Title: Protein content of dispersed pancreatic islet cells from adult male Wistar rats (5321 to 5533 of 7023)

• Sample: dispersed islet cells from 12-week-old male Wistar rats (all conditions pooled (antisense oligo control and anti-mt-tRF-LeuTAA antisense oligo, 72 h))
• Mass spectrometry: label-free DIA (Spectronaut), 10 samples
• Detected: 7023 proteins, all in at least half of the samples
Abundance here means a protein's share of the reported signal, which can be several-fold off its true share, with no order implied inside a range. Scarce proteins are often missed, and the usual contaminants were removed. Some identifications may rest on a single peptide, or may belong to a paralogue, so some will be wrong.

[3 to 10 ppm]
gene name	accession	description
AABR07021955.1	A0A0G2JU83	3-beta-hydroxysterol Delta (14)-reductase
Accs	F1LXH1	1-aminocyclopropane-1-carboxylate synthase
Adck2	D3ZRE6	AarF domain containing kinase 2 (Predicted)
Agap1	A0A0G2K847	ArfGAP with GTPase domain, ankyrin repeat and PH domain 1
Aida	B1WBV1	Axin interactor, dorsalization-associated
Akap7	Q6JP77	A-kinase anchor protein 7 isoforms delta and gamma
Angel1	B2RYM0	Protein angel homolog 1
Ano8	A0A0G2K5K1	Anoctamin
Ap4m1	Q2PWT8	AP-4 complex subunit mu-1
Apbb1	P46933	Amyloid beta precursor protein binding family B member 1
Arhgap27	Q6TLK4	Rho GTPase-activating protein 27
Arl10	Q6IMA8	ADP-ribosylation factor-like 10
Atg12	Q2TBJ5	Ubiquitin-like protein ATG12
Atg2a	D3ZT64	Autophagy-related 2A
Atp11a	A0A0G2K8V1	Phospholipid-transporting ATPase
Atp5mpl	D3Z9R8	ATP synthase subunit ATP5MPL, mitochondrial
B4galt1	G3V722	Beta-1,4-galactosyltransferase 1
Bcat1	P54690	Branched-chain-amino-acid aminotransferase, cytosolic
Birc3	Q5XIW4	Baculoviral IAP repeat-containing 3
Bptf	A0A0G2K7N8	Bromodomain PHD finger transcription factor
Ca1	B0BNN3	Carbonic anhydrase 1
Cacna1c	P22002	Voltage-dependent L-type calcium channel subunit alpha-1C
Camk2n1	Q9JI15	Calcium/calmodulin-dependent protein kinase II inhibitor 1
Cavin3	Q9Z1H9	Caveolae-associated protein 3
Cd14	Q63691	Monocyte differentiation antigen CD14
Cd164	Q9QX82	Sialomucin core protein 24
Cdc123	Q62834	Translation initiation factor eIF2 assembly protein
Cenpc	E9PSW8	Centromere protein C
Champ1	B5DEG7	Chromosome alignment maintaining phosphoprotein 1
Chchd4	Q5BJN5	Mitochondrial intermembrane space import and assembly protein 40
Cldn4	Q5XIT8	Claudin
Clmn	D4A626	Calmin
Cmtm7	D4A768	CKLF-like MARVEL transmembrane domain-containing 7
Col5a3	Q9JI04	Alpha 4 type V collagen
Commd4	A0A0G2K6N9	COMM domain containing 4 (Predicted), isoform CRA_c
Coq7	Q63619	NADPH-dependent 3-demethoxyubiquinone 3-hydroxylase, mitochondrial
Crlf3	M0RDG7	Cytokine receptor-like factor 3
Cutc	D4A6T5	Copper homeostasis protein cutC homolog
D3ZQ91	D3ZQ91	Replication protein A 14 kDa subunit
Dap	Q9QX67	Death-associated protein 1
Ddx51	A0A0G2K4S4	DEAD-box helicase 51
Ddx52	Q99PT0	Probable ATP-dependent RNA helicase DDX52
Dennd4a	D4A518	DENN domain-containing 4A
Dgkh	D3ZSZ6	Diacylglycerol kinase
Dgkq	D3ZEY4	Diacylglycerol kinase theta
Dmap1	Q568Y6	DNA methyltransferase 1-associated protein 1
Dnaaf5	G3V943	Dynein, axonemal, assembly factor 5
Eaf1	D4A2G7	ELL associated factor 1 (Predicted)
Elp4	F1M086	Elongator complex protein 4
Etfrf1	D4AD58	Electron transfer flavoprotein regulatory factor 1
Exosc3	D3ZT51	Exosome component 3
Fabp3	P07483	Fatty acid-binding protein, heart
Fam102a	M0RAC2	Family with sequence similarity 102, member A
Fam207a	Q5XII4	Family with sequence similarity 207, member A
Fgd6	A0A0G2K7L6	FYVE, RhoGEF and PH domain-containing 6
Ficd	Q6AY47	Protein adenylyltransferase FICD
Frmd8	Q5U2R3	FERM domain-containing protein 8
Ftsj1	D3ZZA1	Putative tRNA (cytidine(32)/guanosine(34)-2'-O)-methyltransferase
Glp1r	P32301	Glucagon-like peptide 1 receptor
Gna12	Q63210	Guanine nucleotide-binding protein subunit alpha-12
Gng10	Q3KRE3	Guanine nucleotide-binding protein subunit gamma
Gpatch8	F1M4M5	G patch domain-containing 8
Grk5	Q62833	G protein-coupled receptor kinase 5
Gsta4	P14942	Glutathione S-transferase alpha-4
Gsta6	Q6AXY0	Glutathione S-transferase A6
Gucy2c	P23897	Guanylyl cyclase C
Hcfc2	Q5RKG2	Host cell factor 2
Hexd	F1LR76	Beta-N-acetylhexosaminidase
Hmgn3	M0R953	High mobility group nucleosome-binding domain-containing protein 3
Hscb	D3ZME7	HscB mitochondrial iron-sulfur cluster co-chaperone
Hsd17b7	Q62904	3-keto-steroid reductase/17-beta-hydroxysteroid dehydrogenase 7
Itih3	Q63416	Inter-alpha-trypsin inhibitor heavy chain H3
Jagn1	Q4KM64	Protein jagunal homolog 1
Junb	A0A0G2JSY8	Transcription factor jun-B
Katna1	Q6E0V2	Katanin p60 ATPase-containing subunit A1
Kifc1	Q5XI63	Kinesin-like protein KIFC1
Leng8	A0A0G2K0W4	Leukocyte receptor cluster member 8
Leng9	D3ZWP2	Leukocyte receptor cluster member 9
Lias	Q5XIH4	Lipoyl synthase, mitochondrial
Lipa	Q64194	Lysosomal acid lipase/cholesteryl ester hydrolase
Llph	B0BN98	Protein LLP homolog
Lmbrd2	D3ZUP8	LMBR1 domain-containing 2
Lmcd1	Q6AYF2	LIM and cysteine-rich domains 1
LOC100365958	F7FHR5	RCG60176, isoform CRA_a
LOC100910143	M0RDM7	GPI ethanolamine phosphate transferase 2
LOC100910979	Q5FVQ6	Interferon-inducible GTPase 1-like
LOC103694328	D3ZBC4	Alanine and glycine-rich protein-like
LOC691143	A0A0G2JUP9	Similar to Serum amyloid A-3 protein precursor
Lyrm2	B2GV91	LYR motif-containing protein 2
Map2k3	B1H230	Dual-specificity mitogen-activated protein kinase kinase 3-like
Map2k7	Q4KSH7	Dual specificity mitogen-activated protein kinase kinase 7
Map7d1	D4A644	MAP7 domain-containing 1
Mbd3	F7EY92	Methyl-CpG binding domain protein 3 (Predicted), isoform CRA_c
Mbtps1	Q9WTZ3	Membrane-bound transcription factor site-1 protease
Mdn1	D4A154	Uncharacterized protein
Med27	B2RZ56	Cofactor required for Sp1 transcriptional activation subunit 8
Metap1d	G3V670	Methionine aminopeptidase
Mief1	Q5XIS8	Mitochondrial dynamics protein MID51
Mlf2	D3ZPN3	Myeloid leukemia factor 2
Mnx1	M0R6D8	Motor neuron and pancreas homeobox 1
Mrm3	D3ZQG0	Mitochondrial rRNA methyltransferase 3
Mrpl19	D4A4A9	Mitochondrial ribosomal protein L19
Mrpl44	Q4G067	Mitochondrial ribosomal protein L44
Mrpl51	D3ZPE6	39S ribosomal protein L51, mitochondrial
Msto1	D3ZMW3	Protein misato homolog 1
Mt-nd2	P11662	NADH-ubiquinone oxidoreductase chain 2
Mtif2	F7FDM3	Mitochondrial translational initiation factor 2
Nagpa	G3V6D1	N-acetylglucosamine-1-phosphodiester alpha-N-acetylglucosaminidase
Ndor1	D4ABT4	NADPH-dependent diflavin oxidoreductase 1
Nectin1	F1LNP8	Nectin cell adhesion molecule 1
Nfat5	D3ZGB1	Nuclear factor of activated T-cells 5
Nfkbia	Q63746	NF-kappa-B inhibitor alpha
Ngfr	P07174	Tumor necrosis factor receptor superfamily member 16
Nkrfl	A0A0G2JTH1	Uncharacterized protein
Nnmt	D4A605	Nicotinamide N-methyltransferase
Ntaq1	Q5BJV9	Protein N-terminal glutamine amidohydrolase
Nudt4	Q99MY2	Diphosphoinositol polyphosphate phosphohydrolase 2
Nup214	M0RBV9	Nucleoporin 214
Ogfod1	D4ACB4	2-oxoglutarate and iron-dependent oxygenase domain-containing protein 1
Osbpl11	B5DF74	Oxysterol-binding protein
P3h4	Q64375	Endoplasmic reticulum protein SC65
Pak1	P35465	Serine/threonine-protein kinase PAK 1
Pdcd2l	D3ZSC2	Programmed cell death 2-like
Pdgfrb	Q05030	Platelet-derived growth factor receptor beta
Phf2	A0A0G2KAI2	PHD finger protein 2
Pkdcc	F1LMM4	Protein kinase domain-containing, cytoplasmic
Pkia	P63249	cAMP-dependent protein kinase inhibitor alpha
Plpp6	Q66H88	Polyisoprenoid diphosphate/phosphate phosphohydrolase PLPP6
Pomk	Q4V8A9	Protein O-mannose kinase
Pop1	A0A0G2K4R5	POP1 homolog, ribonuclease P/MRP subunit
Pop7	D3ZQJ2	Ribonuclease P protein subunit p20
Ppip5k1	P0C644	Inositol hexakisphosphate and diphosphoinositol-pentakisphosphate kinase 1
Ppm1b	P35815	Protein phosphatase 1B
Ppp1r13b	A0A0G2KB61	Protein phosphatase 1, regulatory subunit 13B
Ppp1r14c	Q8R4R9	Protein phosphatase 1 regulatory subunit 14C
Prune2	Q5BJR4	Protein prune homolog 2
Ptar1	D3ZWG9	Protein prenyltransferase alpha subunit repeat containing 1, isoform CRA_b
Rab11a	P62494	Ras-related protein Rab-11A
Rab11fip2	D3ZD48	RAB11 family interacting protein 2 (Class I) (Predicted), isoform CRA_a
Rab29	Q63481	Ras-related protein Rab-7L1
Rap2c	D3ZK56	Ras-related protein Rap-2
Rasal2	A0A0G2JTA7	RAS protein activator-like 2
Rbm7	F1M8F0	RNA-binding motif protein 7
RGD1305178	A0A096MJX5	Similar to human chromosome 9 open reading frame 78
RGD1309808	A0A0G2JW05	Apolipoprotein L3-like
RGD1563888	D4ACQ8	Similar to DNA segment, Chr 16, ERATO Doi 472, expressed (Predicted), isoform CRA_a
Rhob	P62747	Rho-related GTP-binding protein RhoB
Rnasel	G3V915	Ribonuclease L
Rnf113a1	Q5PPN1	RING finger protein 113A-like
Rnf167	Q5XIL0	E3 ubiquitin-protein ligase RNF167
Rogdi	Q4V7D2	Protein rogdi homolog
Rpl7l1	D4A1K2	Ribosomal protein L7-like 1
Rpp30	D3ZU51	Ribonuclease P/MRP subunit p30
Rps19bp1	A0A0U1RRW3	40S ribosomal protein S19-binding protein 1
Rrp15	Q5M947	RRP15-like protein
Rsrc2	Q5PQR4	Arginine/serine-rich coiled-coil protein 2
Rybp	F1M771	RING1 and YY1-binding protein
Sap130	D3ZLP9	Sin3A-associated protein 130
Scrn2	Q6AYR8	Secernin-2
Sdk2	A0A0G2K999	Sidekick cell adhesion molecule 2
Sh2b1	Q62985	SH2B adapter protein 1
Slc15a4	O09014	Solute carrier family 15 member 4
Slc25a35	B0BNI6	Similar to solute carrier family 25, member 35, isoform CRA_a
Slc29a1	O54698	Equilibrative nucleoside transporter 1
Slc35a1	A0A0G2JZH4	Solute carrier family 35 member A1
Slc35a3	Q6AXR5	UDP-N-acetylglucosamine transporter
Slc35a5	D4A7S3	Similar to solute carrier family 35, member A5 (Predicted)
Slc44a4	Q6MG71	Choline transporter-like protein 4
Slc9a6	D3ZJ86	Sodium/hydrogen exchanger 6
Smc2	D4A5Q2	Structural maintenance of chromosomes protein
Smg7	A0A0U1RRS5	SMG7 nonsense mediated mRNA decay factor
Smg8	D3ZQ80	SMG8 nonsense mediated mRNA decay factor
Smyd2	Q7M6Z3	N-lysine methyltransferase SMYD2
Snip1	Q5M9G6	Smad nuclear interacting protein 1
Snx24	Q5U2S5	Sorting nexin-24
Snx25	F1M998	Sorting nexin 25
Ss18l1	Q91XJ0	Calcium-responsive transcription coactivator
Stard3	Q5U2T5	START domain-containing protein 3
Tab2	Q5U303	TGF-beta-activated kinase 1 and MAP3K7-binding protein 2
Taf6	Q63801	Transcription initiation factor TFIID subunit 6
Taz	Q4KLG6	Tafazzin family protein
Tdg	A0A096MIY3	Thymine-DNA glycosylase
Tlr3	F1LN63	Toll-like receptor 3
Tm7sf3	Q5FVF4	Transmembrane 7 superfamily member 3
Tmem230	Q5BJP5	Transmembrane protein 230
Tmem231	Q5FVM1	Transmembrane protein 231
Tmem41b	Q5FVN2	Transmembrane protein 41B
Tmem70	D3Z946	Similar to RIKEN cDNA 2210416J16 (Predicted), isoform CRA_b
Tpmt	Q9Z0T0	Thiopurine S-methyltransferase
Traf2	B5DFH7	TNF receptor-associated factor
Trim41	F1LMK2	Tripartite motif-containing 41
Trmt1l	Q496Z9	tRNA (guanine(27)-N(2))-dimethyltransferase
Ttc17	B5DEL3	Tetratricopeptide repeat protein 17
Tubgcp4	D3ZVR0	Gamma-tubulin complex component
Tut1	Q3MHT4	Speckle targeted PIP5K1A-regulated poly(A) polymerase
Uimc1	Q5PQK4	BRCA1-A complex subunit RAP80
Ulk3	D3ZHP7	Serine/threonine-protein kinase ULK3
Usf2	Q63665	Upstream stimulatory factor 2
Utp15	A2RRU3	U3 small nucleolar RNA-associated protein 15 homolog
Utp25	Q5M9G7	U3 small nucleolar RNA-associated protein 25 homolog
Vamp4	A0A096MJ99	Vesicle-associated membrane protein 4
Vars2	Q6MG21	Valine--tRNA ligase, mitochondrial
Vezf1	F1M8R0	Vascular endothelial zinc finger 1
Vps72	B1WC45	Transcription factor-like 1
Wdr54	D3ZX63	WD repeat domain 54
Xdh	P22985	Xanthine dehydrogenase/oxidase
Xpc	D4A3D8	XPC complex subunit, DNA damage recognition and repair factor
Zfp444	D3ZV88	Zinc finger protein 444
Zfp609	D4ACN4	Zinc finger protein 609
Zfp787	D3ZDN6	Similar to TTF-I interacting peptide 20
Zfyve1	D4A3T4	Zinc finger FYVE-type-containing 1
Zmat2	D4AD01	
Znf22	Q9ERU2	Zinc finger protein 22